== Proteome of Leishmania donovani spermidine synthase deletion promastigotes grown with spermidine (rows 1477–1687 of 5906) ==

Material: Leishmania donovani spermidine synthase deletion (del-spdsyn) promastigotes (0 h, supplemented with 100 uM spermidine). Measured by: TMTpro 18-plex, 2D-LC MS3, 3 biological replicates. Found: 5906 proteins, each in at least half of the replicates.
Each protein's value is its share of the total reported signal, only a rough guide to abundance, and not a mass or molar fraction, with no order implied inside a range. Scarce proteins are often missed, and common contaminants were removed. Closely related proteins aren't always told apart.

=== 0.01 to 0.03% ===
- LDBPK_013360, zf-C6H2 domain-containing protein
- LDBPK_030420, 60S acidic ribosomal protein P2, putative
- LDBPK_030600, MP99, putative
- LDBPK_030940, Uncharacterized protein
- LDBPK_050080, Uncharacterized protein
- LDBPK_050360, ATP-dependent RNA helicase eIF4A
- LDBPK_050390, Protein kinase, putative
- LDBPK_050640, Ankyrin repeats (3 copies) family protein
- LDBPK_050820, Uncharacterized protein
- LDBPK_050880, Uncharacterized protein
- LDBPK_050890, MMS1_N domain-containing protein
- LDBPK_051020, Uncharacterized protein
- LDBPK_051100, Methyltranfer_dom domain-containing protein
- LDBPK_060720, Uncharacterized protein
- LDBPK_061140, Uncharacterized protein
- LDBPK_061330, Coproporphyrinogen oxidase
- LDBPK_070060, AP-2 complex subunit alpha
- LDBPK_070440, Ubiquitin-protein ligase-like, putative
- LDBPK_070810, Importin N-terminal domain-containing protein
- LDBPK_071080, Uncharacterized protein
- LDBPK_080180, Leucine-rich repeat protein (LRRP)
- LDBPK_080290, Ribosomal protein L2, putative
- LDBPK_080450, Uncharacterized protein
- LDBPK_090090, RNA helicase, putative
- LDBPK_090790, E3 ubiquitin-protein ligase
- LDBPK_091170, Uncharacterized protein
- LDBPK_091640, Uncharacterized protein
- LDBPK_100750, RNA binding protein, putative
- LDBPK_100830, Guanine nucleotide-binding protein subunit beta-like protein
- LDBPK_101180, Uncharacterized protein
- LDBPK_110260, Uncharacterized protein
- LDBPK_120720, PDZ domain-containing protein
- LDBPK_130350, C2 domain-containing protein
- LDBPK_131240, Uncharacterized protein
- LDBPK_140150, 60S ribosomal protein, putative
- LDBPK_140220, PX domain-containing protein
- LDBPK_141320, Uncharacterized protein
- LDBPK_150310, Replication Factor A 28 kDa subunit, putative
- LDBPK_150850, Peroxisomal membrane protein PEX16
- LDBPK_160020, Ribosomal_L18e/L15P domain-containing protein
- LDBPK_160780, Chorein N-terminal domain-containing protein
- LDBPK_160890, Uncharacterized protein
- LDBPK_160950, Dynein light chain
- LDBPK_170390, Uncharacterized protein
- LDBPK_171260, UDP-sugar pyrophosphorylase
- LDBPK_180060, Uncharacterized protein
- LDBPK_180550, Hypothetical_protein_conserved
- LDBPK_180590, RNA binding protein, putative
- LDBPK_181010, Dynein light chain roadblock
- LDBPK_181300, Uncharacterized protein
- LDBPK_190940, 4-coumarate:coa ligase-like protein
- LDBPK_190980, Guanine nucleotide-binding protein subunit beta-like protein
- LDBPK_191090, Mitochondrial carrier protein, putative
- LDBPK_191500, Uncharacterized protein
- LDBPK_200450, Nudix hydrolase domain-containing protein
- LDBPK_200580, Uncharacterized protein
- LDBPK_201150, DNAj-like protein
- LDBPK_201490, Uncharacterized protein
- LDBPK_201670, Uncharacterized protein
- LDBPK_211060, DUF4042 domain-containing protein
- LDBPK_211550, RF_PROK_I domain-containing protein
- LDBPK_220260, Nucleoporin
- LDBPK_220360, Dynamin_N domain-containing protein
- LDBPK_221070, Guanine nucleotide-binding protein subunit beta-like protein
- LDBPK_230520, Uncharacterized protein
- LDBPK_231860, GAF domain-containing protein
- LDBPK_231980, Nucleoside_2-deoxyribosyltransferase_putative/Pfa m:PF05014
- LDBPK_241840, Inhibitor of cysteine peptidase
- LDBPK_242100, Tubulin folding cofactor D, putative
- LDBPK_242110, 3-oxoacyl-(Acyl-carrier protein) reductase, putative
- LDBPK_250220, Uncharacterized protein
- LDBPK_250630, DNA-directed RNA polymerase subunit beta
- LDBPK_250920, Large ribosomal subunit protein uL23m
- LDBPK_251660, Cilia- and flagella-associated protein 251
- LDBPK_251700, Uncharacterized protein
- LDBPK_252000, TPR_MalT domain-containing protein
- LDBPK_252160, Elongation factor 2-like protein
- LDBPK_260200, NAD-dependent protein deacetylase
- LDBPK_260830, Uncharacterized protein
- LDBPK_261080, Uncharacterized protein
- LDBPK_261400, FYVE-type domain-containing protein
- LDBPK_262030, Uncharacterized protein
- LDBPK_270690, WD domain, G-beta repeat family protein
- LDBPK_270920, Vesicular transport protein (CDC48 homologue), putative
- LDBPK_271430, Uncharacterized protein
- LDBPK_272120, Thioredoxin domain-containing protein
- LDBPK_272310, Uncharacterized protein
- LDBPK_280760, EF-hand domain-containing protein
- LDBPK_280960, Uncharacterized protein
- LDBPK_281050, 40S ribosomal protein S14
- LDBPK_281700, Hydrolase, alpha/beta fold family, putative
- LDBPK_282260, CULLIN_2 domain-containing protein
- LDBPK_283020, Beta-lactamase domain-containing protein
- LDBPK_290140, Plastid-encoded RNA polymerase subunit alpha
- LDBPK_290630, C2H2-type domain-containing protein
- LDBPK_291080, Uncharacterized protein
- LDBPK_291990, Uncharacterized protein
- LDBPK_292430, Mitogen activated protein kinase, putative
- LDBPK_292570, 60S ribosomal protein L13, putative
- LDBPK_292980, Uncharacterized protein
- LDBPK_300210, rRNA adenine N(6)-methyltransferase
- LDBPK_300490, Bystin, putative
- LDBPK_300640, Ribosome biogenesis regulatory protein
- LDBPK_300880, Uncharacterized protein
- LDBPK_301610, Transmembrane protein
- LDBPK_301710, Small GTP-binding protein Rab28, putative
- LDBPK_301820, Splicing factor 3a, putative
- LDBPK_302220, Endosomal trafficking protein RME-8, putative
- LDBPK_302320, Uncharacterized protein
- LDBPK_303190, Uncharacterized protein
- LDBPK_303350, UV excision repair protein RAD23
- LDBPK_303470, Uncharacterized protein
- LDBPK_310730, ATP-dependent zinc metallopeptidase, putative
- LDBPK_311640, Diphthine methyl ester synthase
- LDBPK_320010, Uncharacterized protein
- LDBPK_320150, Utp14 family protein
- LDBPK_320260, Protein kinase domain-containing protein
- LDBPK_320600, RNA helicase
- LDBPK_321210, Uncharacterized protein
- LDBPK_322070, 1-acyl-sn-glycerol-3-phosphateacyltransferase-l ik eprotein, putative
- LDBPK_322100, Uncharacterized protein
- LDBPK_323140, ATP binding protein-like protein
- LDBPK_323370, NADH dehydrogenase subunit NI8M, putative
- LDBPK_323390, Conserved oligomeric Golgi complex subunit 5
- LDBPK_323830, Enoyl-CoA hydratase/isomerase family protein, putative
- LDBPK_330010, LysM domain containing protein, putative
- LDBPK_330140, Trans-splicing factor, putative
- LDBPK_330290, Mpv17 / PMP22 family protein
- LDBPK_331080, Geranylgeranyl transferase type-2 subunit alpha
- LDBPK_331150, Guanylate kinase
- LDBPK_331200, DUF7497 domain-containing protein
- LDBPK_331350, Thioredoxin domain-containing protein
- LDBPK_331910, Uncharacterized protein
- LDBPK_332630, Radial spoke head protein 9 homolog
- LDBPK_332640, Uncharacterized protein
- LDBPK_332770, Dynein intermediate chain, putative
- LDBPK_340070, Ascorbate-dependent peroxidase, putative
- LDBPK_340320, WD domain, G-beta repeat, putative
- LDBPK_340710, Flagellar attachment zone protein 1 conserved domain-containing protein
- LDBPK_341170, Dihydroxyacetonephosphate acyltransferase
- LDBPK_341840, Protein kinase, putative
- LDBPK_342340, SEC7 domain-containing protein
- LDBPK_342360, Flagellar attachment zone protein 1 conserved domain-containing protein
- LDBPK_342970, Epimerase domain-containing protein
- LDBPK_343250, Uncharacterized protein
- LDBPK_343940, Uncharacterized protein
- LDBPK_350110, Coatomer subunit zeta
- LDBPK_350330, Short chain dehydrogenase, putative
- LDBPK_350580, SNF-7-like protein, conserved
- LDBPK_351210, RNA helicase
- LDBPK_351250, Uncharacterized protein
- LDBPK_351380, Uncharacterized protein
- LDBPK_351440, 60S ribosomal protein L2, putative
- LDBPK_351480, Choline/ethanolamine kinase, putative
- LDBPK_351720, Casein kinase II, putative
- LDBPK_351800, Trypanin-like protein
- LDBPK_351810, Uncharacterized protein
- LDBPK_352190, Uncharacterized protein
- LDBPK_353020, Uncharacterized protein
- LDBPK_353300, Replication factor C, subunit 3, putative
- LDBPK_353360, LRRcap domain-containing protein
- LDBPK_353410, DUF2428 domain-containing protein
- LDBPK_353490, Uncharacterized protein
- LDBPK_354880, Uncharacterized protein
- LDBPK_355250, Uncharacterized protein
- LDBPK_355260, p21 antigen protein
- LDBPK_360490, Vacuolar protein sorting-associated protein, putative
- LDBPK_360650, Uncharacterized protein
- LDBPK_362980, Phytochelatin synthase, putative
- LDBPK_363180, Clathrin coat assembly protein-like protein
- LDBPK_363490, EFHB C-terminal EF-hand domain-containing protein
- LDBPK_363570, Short chain dehydrogenase-like protein
- LDBPK_364140, Uncharacterized protein
- LDBPK_364270, Phosphoglycerate mutase family member 5, putative
- LDBPK_364420, Guanine nucleotide-binding protein subunit beta-like protein
- LDBPK_364740, Uncharacterized protein
- LDBPK_364860, Inosine triphosphate pyrophosphatase
- LDBPK_364880, Ribosome assembly factor mrt4
- LDBPK_365320, Casein kinase II subunit beta
- LDBPK_365700, DAO domain-containing protein
- LDBPK_366070, Mkiaa0324 protein-like protein
- LDBPK_366150, Uncharacterized protein
- LDBPK_366350, Protein kinase domain-containing protein
- LDBPK_366810, ESF1 RRM domain-containing protein

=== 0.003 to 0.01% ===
- LDBPK_030300, Flagellar associated protein
- LDBPK_091530, Rhodanese domain-containing protein
- LDBPK_101370, Uncharacterized protein
- LDBPK_110370, Transmembrane protein
- LDBPK_110990, Adaptin-related protein-like protein
- LDBPK_160070, Peroxisome assembly protein, putative
- LDBPK_180320, Uncharacterized protein
- LDBPK_181110, Uncharacterized protein
- LDBPK_201230, Calpain-like cysteine peptidase, putative
- LDBPK_210900, Temperature dependent protein affecting M2 dsRNA replication family protein
- LDBPK_241010, Replication factor C, subunit 1, putative
- LDBPK_241250, RRM domain-containing protein
- LDBPK_251340, Uncharacterized protein
- LDBPK_252140, Protein phosphatase
- LDBPK_260190, Protein pelota homolog
- LDBPK_260430, Uncharacterized protein
- LDBPK_260910, J domain-containing protein
- LDBPK_261910, Uncharacterized protein
- LDBPK_290360, Uncharacterized protein
- LDBPK_303050, KRR1 small subunit processome component
- LDBPK_303700, Uncharacterized protein
- LDBPK_321040, SB domain-containing protein
- LDBPK_323590, MYND-type domain-containing protein
- LDBPK_332030, Uncharacterized protein
- LDBPK_352760, QA-SNARE protein putative
- LDBPK_355280, GTP-binding protein, putative
- LDBPK_362840, Uncharacterized protein